== Cell-surface proteome of parental mouse pancreatic cancer cells (1 to 196 of 589) ==

Cultured mouse pancreatic ductal adenocarcinoma cells had their exposed surface proteins tagged with a membrane-impermeable, cleavable biotin reagent. The tagged proteins were then captured and identified by label-free mass spectrometry. These are the unmodified parental cells used as the reference for a Zdhhc20 knockout, a palmitoyl transferase linked to metastatic outgrowth.

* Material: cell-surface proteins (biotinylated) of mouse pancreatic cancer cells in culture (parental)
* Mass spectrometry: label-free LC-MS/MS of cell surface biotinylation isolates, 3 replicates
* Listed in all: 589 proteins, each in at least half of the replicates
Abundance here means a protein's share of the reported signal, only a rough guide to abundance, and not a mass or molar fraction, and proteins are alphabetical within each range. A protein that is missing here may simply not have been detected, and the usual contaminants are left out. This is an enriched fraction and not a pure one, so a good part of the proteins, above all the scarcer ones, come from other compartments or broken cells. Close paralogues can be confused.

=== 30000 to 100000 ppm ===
* Cdh1 [P09803] — usual location: cell junction and adherens junction
* Cdh17 [Q9R100] — usual location: cell membrane
* Cdh2 [P15116] — usual location: cell membrane and sarcolemma
* Itga2 [Q62469] — usual location: membrane
* Itgb1 [P09055] — usual location: cell membrane and cell projection
* Msln [Q61468] — usual location: cell membrane and Golgi
* Myh9 [Q8VDD5] — usual location: cytoplasm and cytoskeleton
* Slc3a2 [P10852] — usual location: apical cell membrane and cell membrane
* Tfrc [Q62351] — usual location: cell membrane and melanosome

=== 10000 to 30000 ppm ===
* Alcam [Q61490] — usual location: cell membrane and cell projection
* Atp1a1 [Q8VDN2] — usual location: cell membrane and basolateral cell membrane
* Bsg [P18572] — usual location: cell membrane and photoreceptor inner segment
* Cd44 [P15379] — usual location: cell membrane and cell projection
* Cxadr [P97792] — usual location: cell membrane and basolateral cell membrane
* Epha2 [Q03145] — usual location: cell membrane and cell projection
* Flna [Q8BTM8] — usual location: cytoplasm and cell cortex
* Flnb [Q80X90] — usual location: cytoplasm and cell cortex
* Itga3 [Q62470] — usual location: cell membrane and cell projection
* Itga6 [Q61739] — usual location: cell membrane
* Itgb4 [A2A863] — usual location: cell membrane and cell junction
* Ldlr [P35951] — usual location: cell membrane and membrane
* Ncam1 [P13595] — usual location: cell membrane
* Plxnb2 [B2RXS4] — usual location: cell membrane

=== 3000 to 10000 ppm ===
* Acaca [Q5SWU9] — usual location: cytoplasm and cytosol
* Actb/Actg1 [P60710] — usual location: cytoplasm and cytoskeleton
* Atp1b1 [P14094] — usual location: cell membrane and apical cell membrane
* Atp1b3 [P97370] — usual location: apical cell membrane and basolateral cell membrane
* Axl [Q00993] — usual location: cell membrane
* Cadm1 [Q8R5M8] — usual location: cell membrane and synaptic cell membrane
* Ctnnd1 [P30999] — usual location: cell junction and adherens junction
* Dag1 [Q62165] — usual location: secreted and extracellular space
* Efnb2 [P52800] — usual location: cell membrane and cell junction
* Egfr [Q01279] — usual location: cell membrane and endoplasmic reticulum
* Enpp1 [P06802] — usual location: cell membrane and basolateral cell membrane
* Epha4 [Q03137] — usual location: cell membrane and cell projection
* F11r [O88792] — usual location: cell junction and tight junction
* Fasn [P19096] — usual location: cytoplasm and melanosome
* Hsp90ab1 [P11499] — usual location: cytoplasm and melanosome
* Hspa8 [P63017] — usual location: cytoplasm and melanosome
* Itgav [P43406] — usual location: cell membrane and cell junction
* Kirrel1 [Q80W68] — usual location: cell membrane
* Pkm [P52480] — usual location: cytoplasm and nucleus
* Plxna1 [P70206] — usual location: cell membrane
* Podxl [Q9R0M4] — usual location: apical cell membrane and cell projection
* Ptgfrn [Q9WV91] — usual location: endoplasmic reticulum and Golgi
* Slc16a1 [P53986] — usual location: cell membrane and basolateral cell membrane
* Slc7a6 [Q8BGK6] — usual location: cell membrane
* Tln1 [P26039] — usual location: cell projection and ruffle membrane
* Tuba1b/Tuba1a/Tuba3a [P05213] — usual location: cytoplasm and cytoskeleton
* Tubb4b [P68372] — usual location: cytoplasm and cytoskeleton
* Uba52/Rps27a/Ubb/… [P62984] — usual location: cytoplasm and nucleus
* Unc5b [Q8K1S3] — usual location: cell membrane and membrane raft
* Vcam1 [P29533] — usual location: cell membrane and secreted
* Vnn1 [Q9Z0K8] — usual location: cell membrane
* Vsig1 [Q9D2J4] — usual location: membrane

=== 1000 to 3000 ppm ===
* Actn4 [P57780] — usual location: nucleus and cytoplasm
* Anxa2 [P07356] — usual location: secreted and extracellular space
* Bcam [Q9R069] — usual location: cell membrane
* Cd14 [P10810] — usual location: cell membrane and secreted
* Cd99l2 [Q8BIF0] — usual location: cell membrane and cell junction
* Cdhr2 [E9Q7P9] — usual location: apical cell membrane and cell projection
* Clca3a1 [Q9QX15] — usual location: cell membrane
* Cltc [Q68FD5] — usual location: cytoplasmic vesicle membrane and membrane
* Cnnm4 [Q69ZF7] — usual location: cell membrane
* Cr1l [Q64735] — usual location: membrane
* Ctnna1 [P26231] — usual location: cytoplasm and cytoskeleton
* Ece1 [Q4PZA2] — usual location: cell membrane
* Eef1a1 [P10126] — usual location: cytoplasm and nucleus
* Eef2 [P58252] — usual location: cytoplasm and nucleus
* Eprs1 [Q8CGC7] — usual location: cytoplasm and cytosol
* Erbb2 [P70424] — usual location: cell membrane and cell projection
* F3 [P20352] — usual location: membrane
* Fam234a [Q8C0Z1] — usual location: membrane
* Flnc [Q8VHX6] — usual location: cytoplasm and membrane
* Flrt3 [Q8BGT1] — usual location: cell membrane and presynaptic cell membrane
* Gapdh [P16858] — usual location: cytoplasm and cytosol
* Gpc1 [Q9QZF2] — usual location: cell membrane and endosome
* Hsp90b1 [P08113] — usual location: endoplasmic reticulum and sarcoplasmic reticulum lumen
* Hspa5 [P20029] — usual location: endoplasmic reticulum and melanosome
* Hspd1 [P63038] — usual location: mitochondrion
* Icam1 [P13597] — usual location: membrane
* Igf1r [Q60751] — usual location: cell membrane
* Insr [P15208] — usual location: cell membrane and recycling endosome membrane
* Iqgap1 [Q9JKF1] — usual location: cell membrane and nucleus
* Itga1 [Q3V3R4] — usual location: membrane
* Itga5 [P11688] — usual location: cell membrane and cell junction
* Itgb3 [O54890] — usual location: cell membrane and cell projection
* Jam2 [Q9JI59] — usual location: cell membrane and cell junction
* Krt8 [P11679] — usual location: cytoplasm and nucleus
* Lamp1 [P11438] — usual location: lysosome and endosome membrane
* Lgals9 [O08573] — usual location: cytoplasm and nucleus
* Met [P16056] — usual location: membrane
* Myof [Q69ZN7] — usual location: cell membrane and nucleus
* Myrf [Q3UR85] — usual location: endoplasmic reticulum and nucleus
* Nectin2 [P32507] — usual location: cell membrane
* Nectin3 [Q9JLB9] — usual location: cell membrane and postsynaptic cell membrane
* Neo1 [P97798] — usual location: cell membrane
* Notch2 [O35516] — usual location: cell membrane and nucleus
* Nt5e [Q61503] — usual location: cell membrane
* Pdia3 [P27773] — usual location: endoplasmic reticulum and melanosome
* Plec [Q9QXS1] — usual location: cytoplasm and cytoskeleton
* Ptk7 [Q8BKG3] — usual location: membrane and cell junction
* Ptprf [A2A8L5] — usual location: membrane
* Ptprk [P35822] — usual location: membrane
* Ranbp2 [Q9ERU9] — usual location: nucleus and nuclear pore complex
* Slc12a2 [P55012] — usual location: basolateral cell membrane
* Slc25a24 [Q8BMD8] — usual location: mitochondrion
* Slc25a4 [P48962] — usual location: mitochondrion and membrane
* Slc7a5 [Q9Z127] — usual location: apical cell membrane and cell membrane
* Tspan8 [Q8R3G9] — usual location: cell membrane
* Tubb5 [P99024] — usual location: cytoplasm and cytoskeleton
* Vim [P20152] — usual location: cytoplasm and cytoskeleton

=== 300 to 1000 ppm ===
* Actn1 [Q7TPR4] — usual location: cytoplasm and cytoskeleton
* Adam10 [O35598] — usual location: cell membrane and Golgi
* Adam9 [Q61072] — usual location: cell membrane
* Adgre5 [Q9Z0M6] — usual location: cell membrane and secreted
* Alg5 [Q9DB25] — usual location: endoplasmic reticulum
* Ano6 [Q6P9J9] — usual location: cell membrane
* Antxr2 [Q6DFX2] — usual location: membrane
* Atp2a2 [O55143] — usual location: endoplasmic reticulum and sarcoplasmic reticulum membrane
* Atp2b1 [G5E829] — usual location: cell membrane and basolateral cell membrane
* Birc6 [O88738] — usual location: Golgi and endosome
* Cad [B2RQC6] — usual location: cytoplasm and nucleus
* Calr [P14211] — usual location: endoplasmic reticulum and cytoplasm
* Canx [P35564] — usual location: endoplasmic reticulum and mitochondrion
* Cd151 [O35566] — usual location: cell membrane
* Cd47 [Q61735] — usual location: cell membrane
* Cd9 [P40240] — usual location: cell membrane and membrane
* Cdh3 [P10287] — usual location: cell membrane
* Cemip2 [Q5FWI3] — usual location: cell membrane
* Cfl1 [P18760] — usual location: nucleus and cytoplasm
* Cspg4 [Q8VHY0] — usual location: cell membrane and apical cell membrane
* Ctnnb1 [Q02248] — usual location: cytoplasm and nucleus
* Cyb5r3 [Q9DCN2] — usual location: endoplasmic reticulum and mitochondrion
* Dcbld2 [Q91ZV3] — usual location: membrane
* Dync1h1 [Q9JHU4] — usual location: cytoplasm and cytoskeleton
* Efnb1 [P52795] — usual location: cell membrane and membrane raft
* Eno1 [P17182] — usual location: cytoplasm and cell membrane
* Ephb3 [P54754] — usual location: cell membrane and cell projection
* Ephb4 [P54761] — usual location: cell membrane
* Hmox2 [O70252] — usual location: microsome membrane and endoplasmic reticulum
* Hsp90aa1 [P07901] — usual location: nucleus and cytoplasm
* Hspa4 [Q61316] — usual location: cytoplasm
* Hspa9 [P38647] — usual location: mitochondrion and nucleus
* Huwe1 [Q7TMY8] — usual location: cytoplasm and nucleus
* Hyou1 [Q9JKR6] — usual location: endoplasmic reticulum
* Ifngr1 [P15261] — usual location: cell membrane
* Igsf3 [Q6ZQA6] — usual location: membrane
* Il6st [Q00560] — usual location: cell membrane
* Itgb5 [O70309] — usual location: cell membrane
* Kpnb1 [P70168] — usual location: cytoplasm and nucleus
* Krt18 [P05784] — usual location: nucleus and cytoplasm
* Lgals1 [P16045] — usual location: secreted and extracellular space
* Lgals3 [P16110] — usual location: cytoplasm and nucleus
* Lgals4 [Q8K419]
* Lnpep [Q8C129] — usual location: cell membrane and endomembrane system
* Mmp14 [P53690] — usual location: cell membrane and melanosome
* Mpzl1 [Q3TEW6] — usual location: membrane
* Msn [P26041] — usual location: cell membrane and cytoplasm
* Myh14 [Q6URW6]
* Nedd4 [P46935] — usual location: cytoplasm and nucleus
* Nes [Q6P5H2]
* Npm1 [Q61937] — usual location: nucleus and nucleolus
* Nptn [P97300] — usual location: cell membrane and postsynaptic density
* P10404, MLV-related proviral Env polyprotein — usual location: virion membrane and cell membrane
* P4hb [P09103] — usual location: endoplasmic reticulum and melanosome
* Parm1 [Q923D3] — usual location: cell membrane and Golgi
* Pear1 [Q8VIK5] — usual location: cell membrane and cell projection
* Pilra [Q2YFS3] — usual location: membrane
* Plaur [P35456] — usual location: cell membrane and secreted
* Plxna2 [P70207] — usual location: cell membrane
* Procr [Q64695] — usual location: membrane
* Psca [P57096] — usual location: cell membrane
* Ptpra [P18052] — usual location: cell membrane and cell junction
* Ptprj [Q64455] — usual location: cell membrane and cell projection
* Raet1b [O08603] — usual location: cell membrane
* Raet1c [O08604] — usual location: cell membrane
* Rell1 [Q8K2J7] — usual location: cell membrane
* S100a6 [P14069] — usual location: nucleus and cytoplasm
* Sdc1 [P18828] — usual location: membrane and secreted
* Sema4b [Q62179] — usual location: membrane
* Slc16a3 [P57787] — usual location: cell membrane and basolateral cell membrane
* Slc25a3 [Q8VEM8] — usual location: mitochondrion
* Slc38a2 [Q8CFE6] — usual location: cell membrane
* Slc7a1 [Q09143] — usual location: cell membrane
* Slc9a1 [Q61165] — usual location: cell membrane and basolateral cell membrane
* Slk [O54988] — usual location: cytoplasm
* Srrm2 [Q8BTI8] — usual location: nucleus
* Tgfbr2 [Q62312] — usual location: cell membrane and membrane raft
* Tjp2 [Q9Z0U1] — usual location: cell junction and adherens junction
* Tnfrsf10b [Q9QZM4] — usual location: membrane
* Tnks1bp1 [P58871] — usual location: nucleus and cytoplasm
* Tpi1 [P17751] — usual location: cytoplasm
* Tssk4 [Q9D411] — usual location: cytoplasmic vesicle and secretory vesicle
* Vars1 [Q9Z1Q9]
* Vcl [Q64727] — usual location: cell membrane and cell junction

Integrins (beta-1, alpha-2, alpha-3, alpha-6, beta-4), cadherins (E-, N- and cadherin-17), the transferrin receptor and mesothelin are among the most abundant proteins, as expected for an epithelial tumour cell surface. Cytoskeletal and chaperone proteins such as filamins, myosin-9, HSC70 and HSP90 are also abundant, which is common in biotin surface captures that pull down some intracellular material. Values are each protein's share of the total measured intensity, not absolute amounts.